**U1 small nuclear ribonucleoprotein A (Snrpa), Rattus norvegicus**

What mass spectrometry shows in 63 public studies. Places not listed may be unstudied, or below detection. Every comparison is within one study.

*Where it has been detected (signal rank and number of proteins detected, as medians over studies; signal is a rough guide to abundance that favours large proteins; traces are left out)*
• R28 cells [#380 of 4200 (1 study)]
• oligodendrocyte precursor cells [#630 of 3400 (1 study)]
• atrial cardiomyocytes [#760 of 4400 (1 study)]
• INS-1E cells [#920 of 6300 (2 studies, 740 to 1100)]
• lung [#1000 of 7600 (2 studies, 800 to 1300)]
• bone marrow mesenchymal stromal cells [#1100 of 7300 (1 study)]
• cultured neuronal cells [#1000 of 6300 (1 study)]
• NR8383 cells [#1000 of 6000 (1 study)]
• medial prefrontal cortex [#910 of 4500 (1 study)]
• testis [#940 of 4400 (2 studies, 710 to 1200)]
• ependymal cells [#520 of 1100 (1 study)]
• glomerulus [#1200 of 6200 (1 study)]
• INS-1 cells [#1200 of 5000 (1 study)]
• ovary [#920 of 2400 (1 study)]
• thymus [#1200 of 3800 (1 study)]
• astrocytes [#1200 of 3700 (1 study)]
• kidney [#1700 of 7300 (3 studies, 1600 to 2200)]
• RCS cells [#1200 of 3400 (1 study)]
• heart primordium [#1700 of 7200 (1 study)]
• kidney tubules [#1700 of 5900 (1 study)]
• heart [#1600 of 4600 (5 studies, 660 to 2700)]
• brain [#1800 of 6100 (2 studies, 1500 to 2000)]
• primitive heart tube [#1900 of 7100 (1 study)]
• left atrium [#1800 of 5600 (1 study)]
• spermatids [#1600 of 4200 (1 study)]
• nucleus accumbens [#2000 of 5900 (2 studies, 1900 to 2100)]
• cardiomyocytes [#1800 of 4700 (2 studies, 720 to 2900)]
• spermatocytes [#1800 of 4300 (1 study)]
• right atrium [#2100 of 5700 (1 study)]
• cerebral cortex [#1800 of 3900 (1 study)]
• liver [#1800 of 3900 (4 studies, 1600 to 2000)]
• left ventricle [#2200 of 5400 (1 study)]
• right ventricle [#2200 of 5300 (1 study)]
• neurointermediate lobe of pituitary [#2600 of 7400 (2 studies, 2300 to 2900)]
• submandibular gland [#2100 of 4700 (1 study)]
• heart left ventricle [#1800 of 3300 (2 studies, 1600 to 2000)]
• cortical neurons [#1800 of 3300 (2 studies, 1200 to 2400)]
• skeletal muscle [#1900 of 3400 (1 study)]
• primary hepatocytes [#1500 of 2200 (1 study)]
• Sertoli cells [#2100 of 4400 (1 study)]
• hippocampus [#2300 of 4800 (7 studies, 1600 to 3300)]
• frontal cortex [#2700 of 6700 (1 study)]
• medial amygdala [#2300 of 4500 (1 study)]
• prostate [#2200 of 3900 (1 study)]
• PC12 cells [#2300 of 3700 (2 studies, 2000 to 2500)]
• neocortex [#2200 of 3300 (1 study)]
• trigeminal ganglion [#2900 of 4800 (1 study)]
• spinal cord [#4300 of 6700 (2 studies, 4000 to 4700)]

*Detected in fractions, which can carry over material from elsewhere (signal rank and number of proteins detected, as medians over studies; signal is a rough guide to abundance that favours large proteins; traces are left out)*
• forebrain, nucleus [#56 of 850 (1 study)]
• INS-1E cells, nucleus [#470 of 9300 (1 study)]
• INS-1E cells, membranes [#1000 of 9300 (1 study)]
• liver, microsomes [#780 of 5400 (1 study)]

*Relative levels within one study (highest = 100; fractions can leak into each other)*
• testis 100, lung 47, kidney 40, skeletal muscle 25
• fractions of INS-1E cells: nucleus 100, membranes 24, whole 22, cytoplasm 4

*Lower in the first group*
• 1 day of differentiation vs undifferentiated myoblasts, in membrane-enriched fraction of rat L6 myoblast cell line differentiated into myotubes: 1.3x (n=3)
• 3 days of differentiation vs undifferentiated myoblasts, in membrane-enriched fraction of rat L6 myoblast cell line differentiated into myotubes: 1.4x (n=3)

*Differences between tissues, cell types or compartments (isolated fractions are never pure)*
• cardiac fibroblasts vs cardiomyocytes, in Rattus norvegicus: 2.3x higher (n=3)
• cytoplasm vs total lysate, in Rattus norvegicus INS-1E cells: 8.4x lower (n=3)
• nucleus vs total lysate, in Rattus norvegicus INS-1E cells: 4.2x higher (n=3)
• testis vs kidney, in Rattus norvegicus: 2.5x higher (n=4)
• testis vs liver, in Rattus norvegicus: 2.1x higher (n=3)